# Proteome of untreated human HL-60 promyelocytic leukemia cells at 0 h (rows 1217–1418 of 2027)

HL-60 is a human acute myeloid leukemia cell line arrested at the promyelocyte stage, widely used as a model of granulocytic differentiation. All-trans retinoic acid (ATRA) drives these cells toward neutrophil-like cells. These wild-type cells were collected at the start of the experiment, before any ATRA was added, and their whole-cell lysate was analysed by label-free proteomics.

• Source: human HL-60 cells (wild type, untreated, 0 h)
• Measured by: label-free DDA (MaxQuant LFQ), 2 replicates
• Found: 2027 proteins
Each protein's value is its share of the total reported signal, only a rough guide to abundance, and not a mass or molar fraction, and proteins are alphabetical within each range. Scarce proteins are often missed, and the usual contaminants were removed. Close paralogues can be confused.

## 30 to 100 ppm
{"gene": "AASDHPPT", "accession": "Q9NRN7", "name": "L-aminoadipate-semialdehyde dehydrogenase-phosphopantetheinyl transferase"}
{"gene": "ACOT13", "accession": "Q9NPJ3", "name": "Acyl-coenzyme A thioesterase 13"}
{"gene": "ADA", "accession": "P00813", "name": "Adenosine deaminase"}
{"gene": "AGK", "accession": "Q53H12", "name": "Acylglycerol kinase, mitochondrial"}
{"gene": "AGPS", "accession": "O00116", "name": "Alkyldihydroxyacetonephosphate synthase, peroxisomal"}
{"gene": "AHNAK", "accession": "Q09666", "name": "Neuroblast differentiation-associated protein AHNAK"}
{"gene": "ALS2", "accession": "Q96Q42", "name": "Alsin"}
{"gene": "AMPD2", "accession": "Q01433", "name": "AMP deaminase 2"}
{"gene": "ARHGAP17", "accession": "Q68EM7", "name": "Rho GTPase-activating protein 17"}
{"gene": "ARHGEF6", "accession": "Q15052", "name": "Rho guanine nucleotide exchange factor 6"}
{"gene": "ARID1A", "accession": "O14497", "name": "AT-rich interactive domain-containing protein 1A"}
{"gene": "ARPC5L", "accession": "Q9BPX5", "name": "Actin-related protein 2/3 complex subunit 5-like protein"}
{"gene": "ARPP19", "accession": "P56211", "name": "cAMP-regulated phosphoprotein 19"}
{"gene": "ASNS", "accession": "P08243", "name": "Asparagine synthetase [glutamine-hydrolyzing]"}
{"gene": "ATP6V1G1", "accession": "O75348", "name": "V-type proton ATPase subunit G 1"}
{"gene": "BAG2", "accession": "O95816", "name": "BAG family molecular chaperone regulator 2"}
{"gene": "BARGIN/SH3BP1", "accession": "Q6ZT62", "name": "Bargin"}
{"gene": "BAZ1B", "accession": "Q9UIG0", "name": "Tyrosine-protein kinase BAZ1B"}
{"gene": "BDH1", "accession": "Q02338", "name": "D-beta-hydroxybutyrate dehydrogenase, mitochondrial"}
{"gene": "BID", "accession": "P55957", "name": "BH3-interacting domain death agonist"}
{"gene": "BTK", "accession": "Q06187", "name": "Tyrosine-protein kinase BTK"}
{"gene": "BZW1", "accession": "Q7L1Q6", "name": "eIF5-mimic protein 2"}
{"gene": "C9orf78", "accession": "Q9NZ63", "name": "Splicing factor C9orf78"}
{"gene": "CAB39", "accession": "Q9Y376", "name": "Calcium-binding protein 39"}
{"gene": "CBS", "accession": "P35520", "name": "Cystathionine beta-synthase"}
{"gene": "CCAR1", "accession": "Q8IX12", "name": "Cell division cycle and apoptosis regulator protein 1"}
{"gene": "CCDC47", "accession": "Q96A33", "name": "PAT complex subunit CCDC47"}
{"gene": "CHERP", "accession": "Q8IWX8", "name": "Calcium homeostasis endoplasmic reticulum protein"}
{"gene": "CHMP5", "accession": "Q9NZZ3", "name": "Charged multivesicular body protein 5"}
{"gene": "CNN2", "accession": "Q99439", "name": "Calponin-2"}
{"gene": "COA6", "accession": "Q5JTJ3", "name": "Cytochrome c oxidase assembly factor 6 homolog"}
{"gene": "COPS8", "accession": "Q99627", "name": "COP9 signalosome complex subunit 8"}
{"gene": "COQ8A", "accession": "Q8NI60", "name": "Atypical kinase COQ8A, mitochondrial"}
{"gene": "CORO1C", "accession": "Q9ULV4", "name": "Coronin-1C"}
{"gene": "CPNE1", "accession": "Q99829", "name": "Copine-1"}
{"gene": "CPSF7", "accession": "Q8N684", "name": "Cleavage and polyadenylation specificity factor subunit 7"}
{"gene": "CSRP1", "accession": "P21291", "name": "Cysteine and glycine-rich protein 1"}
{"gene": "CST3", "accession": "P01034", "name": "Cystatin-C"}
{"gene": "CTSG", "accession": "P08311", "name": "Cathepsin G"}
{"gene": "DCTN2", "accession": "Q13561", "name": "Dynactin subunit 2"}
{"gene": "DDX27", "accession": "Q96GQ7", "name": "Probable ATP-dependent RNA helicase DDX27"}
{"gene": "DECR1", "accession": "Q16698", "name": "2,4-dienoyl-CoA reductase [(3E)-enoyl-CoA-producing], mitochondrial"}
{"gene": "DFFA", "accession": "O00273", "name": "DNA fragmentation factor subunit alpha"}
{"gene": "DHX16", "accession": "O60231", "name": "Pre-mRNA-splicing factor ATP-dependent RNA helicase DHX16"}
{"gene": "DLST", "accession": "P36957", "name": "Dihydrolipoyllysine-residue succinyltransferase component of 2-oxoglutarate dehydrogenase complex, mitochondrial"}
{"gene": "DNAJA2", "accession": "O60884", "name": "DnaJ homolog subfamily A member 2"}
{"gene": "DNPEP", "accession": "Q9ULA0", "name": "Aspartyl aminopeptidase"}
{"gene": "DOCK8", "accession": "Q8NF50", "name": "Dedicator of cytokinesis protein 8"}
{"gene": "DPM1", "accession": "O60762", "name": "Dolichol-phosphate mannosyltransferase subunit 1"}
{"gene": "DYNC1LI1", "accession": "Q9Y6G9", "name": "Cytoplasmic dynein 1 light intermediate chain 1"}
{"gene": "ECPAS", "accession": "Q5VYK3", "name": "Proteasome adapter and scaffold protein ECM29"}
{"gene": "EDC4", "accession": "Q6P2E9", "name": "Enhancer of mRNA-decapping protein 4"}
{"gene": "EIF3M", "accession": "Q7L2H7", "name": "Eukaryotic translation initiation factor 3 subunit M"}
{"gene": "ELAC2", "accession": "Q9BQ52", "name": "Zinc phosphodiesterase ELAC protein 2"}
{"gene": "ELF1", "accession": "P32519", "name": "ETS-related transcription factor Elf-1"}
{"gene": "EMG1", "accession": "Q92979", "name": "Ribosomal RNA small subunit methyltransferase NEP1"}
{"gene": "EPS15", "accession": "P42566", "name": "Epidermal growth factor receptor substrate 15"}
{"gene": "EXOSC3", "accession": "Q9NQT5", "name": "Exosome complex component RRP40"}
{"gene": "EXOSC7", "accession": "Q15024", "name": "Exosome complex component RRP42"}
{"gene": "FAF1", "accession": "Q9UNN5", "name": "FAS-associated factor 1"}
{"gene": "FDFT1", "accession": "P37268", "name": "Squalene synthase"}
{"gene": "FIS1", "accession": "Q9Y3D6", "name": "Mitochondrial fission 1 protein"}
{"gene": "FKBP8", "accession": "Q14318", "name": "Peptidyl-prolyl cis-trans isomerase FKBP8"}
{"gene": "FLII", "accession": "Q13045", "name": "Protein flightless-1 homolog"}
{"gene": "GABARAPL2", "accession": "P60520", "name": "Gamma-aminobutyric acid receptor-associated protein-like 2"}
{"gene": "GALK1", "accession": "P51570", "name": "Galactokinase"}
{"gene": "GBE1", "accession": "Q04446", "name": "1,4-alpha-glucan-branching enzyme"}
{"gene": "GCA", "accession": "P28676", "name": "Grancalcin"}
{"gene": "GFM1", "accession": "Q96RP9", "name": "Elongation factor G, mitochondrial"}
{"gene": "GMIP", "accession": "Q9P107", "name": "GEM-interacting protein"}
{"gene": "GNG2", "accession": "P59768", "name": "Guanine nucleotide-binding protein G(I)/G(S)/G(O) subunit gamma-2"}
{"gene": "GNL3", "accession": "Q9BVP2", "name": "Guanine nucleotide-binding protein-like 3"}
{"gene": "GORASP2", "accession": "Q9H8Y8", "name": "Golgi reassembly-stacking protein 2"}
{"gene": "HARS1", "accession": "P12081", "name": "Histidine--tRNA ligase, cytoplasmic"}
{"gene": "HEATR1", "accession": "Q9H583", "name": "HEAT repeat-containing protein 1"}
{"gene": "HEXB", "accession": "P07686", "name": "Beta-hexosaminidase subunit beta"}
{"gene": "HUWE1", "accession": "Q7Z6Z7", "name": "E3 ubiquitin-protein ligase HUWE1"}
{"gene": "IDH1", "accession": "O75874", "name": "Isocitrate dehydrogenase [NADP] cytoplasmic"}
{"gene": "IDH3A", "accession": "P50213", "name": "Isocitrate dehydrogenase [NAD] subunit alpha, mitochondrial"}
{"gene": "IFT25", "accession": "Q9Y547", "name": "Intraflagellar transport protein 25 homolog"}
{"gene": "IGF2R", "accession": "P11717", "name": "Cation-independent mannose-6-phosphate receptor"}
{"gene": "IGFBP7", "accession": "Q16270", "name": "Insulin-like growth factor-binding protein 7"}
{"gene": "IKZF1", "accession": "Q13422", "name": "DNA-binding protein Ikaros"}
{"gene": "IPO4", "accession": "Q8TEX9", "name": "Importin-4"}
{"gene": "KIF11", "accession": "P52732", "name": "Kinesin-like protein KIF11"}
{"gene": "KPNA6/KPNA5", "accession": "O60684", "name": "Importin subunit alpha-7"}
{"gene": "LASP1", "accession": "Q14847", "name": "LIM and SH3 domain protein 1"}
{"gene": "LSM12", "accession": "Q3MHD2", "name": "Protein LSM12"}
{"gene": "LZTFL1", "accession": "Q9NQ48", "name": "Leucine zipper transcription factor-like protein 1"}
{"gene": "MAPK14", "accession": "Q16539", "name": "Mitogen-activated protein kinase 14"}
{"gene": "MAVS", "accession": "Q7Z434", "name": "Mitochondrial antiviral-signaling protein"}
{"gene": "MDC1", "accession": "Q14676", "name": "Mediator of DNA damage checkpoint protein 1"}
{"gene": "MRE11", "accession": "P49959", "name": "Double-strand break repair protein MRE11"}
{"gene": "MRI1", "accession": "Q9BV20", "name": "Methylthioribose-1-phosphate isomerase"}
{"gene": "MRPL22", "accession": "Q9NWU5", "name": "Large ribosomal subunit protein uL22m"}
{"gene": "MRPL44", "accession": "Q9H9J2", "name": "Large ribosomal subunit protein mL44"}
{"gene": "MRPL49", "accession": "Q13405", "name": "Large ribosomal subunit protein mL49"}
{"gene": "MRPS22", "accession": "P82650", "name": "Small ribosomal subunit protein mS22"}
{"gene": "MRPS7", "accession": "Q9Y2R9", "name": "Small ribosomal subunit protein uS7m"}
{"gene": "MTAP", "accession": "Q13126", "name": "S-methyl-5'-thioadenosine phosphorylase"}
{"gene": "MTX1", "accession": "Q13505", "name": "Metaxin-1"}
{"gene": "MYCBP", "accession": "Q99417", "name": "c-Myc-binding protein"}
{"gene": "MYO1F", "accession": "O00160", "name": "Unconventional myosin-If"}
{"gene": "NCAPD2", "accession": "Q15021", "name": "Condensin complex subunit 1"}
{"gene": "NCSTN", "accession": "Q92542", "name": "Nicastrin"}
{"gene": "NDUFA12", "accession": "Q9UI09", "name": "NADH dehydrogenase [ubiquinone] 1 alpha subcomplex subunit 12"}
{"gene": "NDUFB4", "accession": "O95168", "name": "NADH dehydrogenase [ubiquinone] 1 beta subcomplex subunit 4"}
{"gene": "NHP2", "accession": "Q9NX24", "name": "H/ACA ribonucleoprotein complex subunit 2"}
{"gene": "NOC2L", "accession": "Q9Y3T9", "name": "Nucleolar complex protein 2 homolog"}
{"gene": "NOL11", "accession": "Q9H8H0", "name": "Nucleolar protein 11"}
{"gene": "NUP153", "accession": "P49790", "name": "Nuclear pore complex protein Nup153"}
{"gene": "NUP43", "accession": "Q8NFH3", "name": "Nucleoporin Nup43"}
{"gene": "NUP54", "accession": "Q7Z3B4", "name": "Nucleoporin p54"}
{"gene": "NUP62", "accession": "P37198", "name": "Nuclear pore glycoprotein p62"}
{"gene": "NUP85", "accession": "Q9BW27", "name": "Nuclear pore complex protein Nup85"}
{"gene": "OSBP", "accession": "P22059", "name": "Oxysterol-binding protein 1"}
{"gene": "OSTF1", "accession": "Q92882", "name": "Osteoclast-stimulating factor 1"}
{"gene": "OXSR1", "accession": "O95747", "name": "Serine/threonine-protein kinase OSR1"}
{"gene": "PDCD10", "accession": "Q9BUL8", "name": "Programmed cell death protein 10"}
{"gene": "PDCD6", "accession": "O75340", "name": "Programmed cell death protein 6"}
{"gene": "PDS5B", "accession": "Q9NTI5", "name": "Sister chromatid cohesion protein PDS5 homolog B"}
{"gene": "PDXDC1/PDXDC2P", "accession": "Q6P996", "name": "Pyridoxal-dependent decarboxylase domain-containing protein 1"}
{"gene": "PELP1", "accession": "Q8IZL8", "name": "Proline-, glutamic acid- and leucine-rich protein 1"}
{"gene": "PFDN1", "accession": "O60925", "name": "Prefoldin subunit 1"}
{"gene": "PIK3AP1", "accession": "Q6ZUJ8", "name": "Phosphoinositide 3-kinase adapter protein 1"}
{"gene": "PLPBP", "accession": "O94903", "name": "Pyridoxal phosphate homeostasis protein"}
{"gene": "PML", "accession": "P29590", "name": "Protein PML"}
{"gene": "PMM2", "accession": "O15305", "name": "Phosphomannomutase 2"}
{"gene": "POLD2", "accession": "P49005", "name": "DNA polymerase delta subunit 2"}
{"gene": "POLDIP3", "accession": "Q9BY77", "name": "Polymerase delta-interacting protein 3"}
{"gene": "PPM1A", "accession": "P35813", "name": "Protein phosphatase 1A"}
{"gene": "PPP1CA", "accession": "P62136", "name": "Serine/threonine-protein phosphatase PP1-alpha catalytic subunit"}
{"gene": "PPP1R14B", "accession": "Q96C90", "name": "Protein phosphatase 1 regulatory subunit 14B"}
{"gene": "PRPF4", "accession": "O43172", "name": "U4/U6 small nuclear ribonucleoprotein Prp4"}
{"gene": "PRPF40A", "accession": "O75400", "name": "Pre-mRNA-processing factor 40 homolog A"}
{"gene": "PSMB6", "accession": "P28072", "name": "Proteasome subunit beta type-6"}
{"gene": "PSMD14", "accession": "O00487", "name": "26S proteasome non-ATPase regulatory subunit 14"}
{"gene": "PSMD8", "accession": "P48556", "name": "26S proteasome non-ATPase regulatory subunit 8"}
{"gene": "PSMD9", "accession": "O00233", "name": "26S proteasome non-ATPase regulatory subunit 9"}
{"gene": "PSMG1", "accession": "O95456", "name": "Proteasome assembly chaperone 1"}
{"gene": "PSMG2", "accession": "Q969U7", "name": "Proteasome assembly chaperone 2"}
{"gene": "PTCD3", "accession": "Q96EY7", "name": "Small ribosomal subunit protein mS39"}
{"gene": "PYM1", "accession": "Q9BRP8", "name": "Partner of Y14 and mago"}
{"gene": "RAB1B", "accession": "Q9H0U4", "name": "Ras-related protein Rab-1B"}
{"gene": "RAB27A", "accession": "P51159", "name": "Ras-related protein Rab-27A"}
{"gene": "RAD21", "accession": "O60216", "name": "Double-strand-break repair protein rad21 homolog"}
{"gene": "RALA", "accession": "P11233", "name": "Ras-related protein Ral-A"}
{"gene": "RBM42", "accession": "Q9BTD8", "name": "RNA-binding protein 42"}
{"gene": "RFC5", "accession": "P40937", "name": "Replication factor C subunit 5"}
{"gene": "RNASEH2C", "accession": "Q8TDP1", "name": "Ribonuclease H2 subunit C"}
{"gene": "RPIA", "accession": "P49247", "name": "Ribose-5-phosphate isomerase"}
{"gene": "RRBP1", "accession": "Q9P2E9", "name": "Ribosome-binding protein 1"}
{"gene": "RRS1", "accession": "Q15050", "name": "Ribosome biogenesis regulatory protein homolog"}
{"gene": "RTCA", "accession": "O00442", "name": "RNA 3'-terminal phosphate cyclase"}
{"gene": "SAMM50", "accession": "Q9Y512", "name": "Sorting and assembly machinery component 50 homolog"}
{"gene": "SCAMP1", "accession": "O15126", "name": "Secretory carrier-associated membrane protein 1"}
{"gene": "SEC23B", "accession": "Q15437", "name": "Protein transport protein Sec23B"}
{"gene": "SERPINH1", "accession": "P50454", "name": "Serpin H1"}
{"gene": "SF3B5", "accession": "Q9BWJ5", "name": "Splicing factor 3B subunit 5"}
{"gene": "SLC16A1", "accession": "P53985", "name": "Monocarboxylate transporter 1"}
{"gene": "SLC1A4", "accession": "P43007", "name": "Neutral amino acid transporter A"}
{"gene": "SLC25A6", "accession": "P12236", "name": "ADP/ATP translocase 3"}
{"gene": "SLC2A1", "accession": "P11166", "name": "Solute carrier family 2, facilitated glucose transporter member 1"}
{"gene": "SLC38A2", "accession": "Q96QD8", "name": "Sodium-coupled neutral amino acid symporter 2"}
{"gene": "SMARCB1", "accession": "Q12824", "name": "SWI/SNF-related matrix-associated actin-dependent regulator of chromatin subfamily B member 1"}
{"gene": "SMARCC2", "accession": "Q8TAQ2", "name": "SWI/SNF complex subunit SMARCC2"}
{"gene": "SMC4", "accession": "Q9NTJ3", "name": "Structural maintenance of chromosomes protein 4"}
{"gene": "SNRPB2", "accession": "P08579", "name": "U2 small nuclear ribonucleoprotein B''"}
{"gene": "SNX1", "accession": "Q13596", "name": "Sorting nexin-1"}
{"gene": "SRP68", "accession": "Q9UHB9", "name": "Signal recognition particle subunit SRP68"}
{"gene": "SRPK1", "accession": "Q96SB4", "name": "SRSF protein kinase 1"}
{"gene": "STAT1", "accession": "P42224", "name": "Signal transducer and activator of transcription 1-alpha/beta"}
{"gene": "STK10", "accession": "O94804", "name": "Serine/threonine-protein kinase 10"}
{"gene": "STT3B", "accession": "Q8TCJ2", "name": "Dolichyl-diphosphooligosaccharide--protein glycosyltransferase subunit STT3B"}
{"gene": "SUPV3L1", "accession": "Q8IYB8", "name": "ATP-dependent RNA helicase SUPV3L1, mitochondrial"}
{"gene": "SWAP70", "accession": "Q9UH65", "name": "Switch-associated protein 70"}
{"gene": "SYMPK", "accession": "Q92797", "name": "Symplekin"}
{"gene": "TAX1BP1", "accession": "Q86VP1", "name": "Tax1-binding protein 1"}
{"gene": "TBCB", "accession": "Q99426", "name": "Tubulin-folding cofactor B"}
{"gene": "TBL3", "accession": "Q12788", "name": "Transducin beta-like protein 3"}
{"gene": "TERF2IP", "accession": "Q9NYB0", "name": "Telomeric repeat-binding factor 2-interacting protein 1"}
{"gene": "THOC2", "accession": "Q8NI27", "name": "THO complex subunit 2"}
{"gene": "TIMM8A", "accession": "O60220", "name": "Mitochondrial import inner membrane translocase subunit Tim8 A"}
{"gene": "TM9SF3", "accession": "Q9HD45", "name": "Transmembrane 9 superfamily member 3"}
{"gene": "TMT1A", "accession": "Q9H8H3", "name": "Thiol S-methyltransferase TMT1A"}
{"gene": "TMX3", "accession": "Q96JJ7", "name": "Protein disulfide-isomerase TMX3"}
{"gene": "TNPO3", "accession": "Q9Y5L0", "name": "Transportin-3"}
{"gene": "TPM4", "accession": "P67936", "name": "Tropomyosin alpha-4 chain"}
{"gene": "TRIR", "accession": "Q9BQ61", "name": "Telomerase RNA component interacting RNase"}
{"gene": "TUBG1/TUBG2", "accession": "P23258", "name": "Tubulin gamma-1 chain"}
{"gene": "TYMS", "accession": "P04818", "name": "Thymidylate synthase"}
{"gene": "UBR4", "accession": "Q5T4S7", "name": "E3 ubiquitin-protein ligase UBR4"}
{"gene": "UCHL3", "accession": "P15374", "name": "Ubiquitin carboxyl-terminal hydrolase isozyme L3"}
{"gene": "UFD1", "accession": "Q92890", "name": "Ubiquitin recognition factor in ER-associated degradation protein 1"}
{"gene": "UQCR10", "accession": "Q9UDW1", "name": "Cytochrome b-c1 complex subunit 9"}
{"gene": "USP7", "accession": "Q93009", "name": "Ubiquitin carboxyl-terminal hydrolase 7"}
{"gene": "VPS4B", "accession": "O75351", "name": "Vacuolar protein sorting-associated protein 4B"}
{"gene": "WASF2", "accession": "Q9Y6W5", "name": "Actin-binding protein WASF2"}
{"gene": "WDR36", "accession": "Q8NI36", "name": "WD repeat-containing protein 36"}
{"gene": "XPO7", "accession": "Q9UIA9", "name": "Exportin-7"}
{"gene": "XPOT", "accession": "O43592", "name": "Exportin-T"}
{"gene": "ZC3H15", "accession": "Q8WU90", "name": "Zinc finger CCCH domain-containing protein 15"}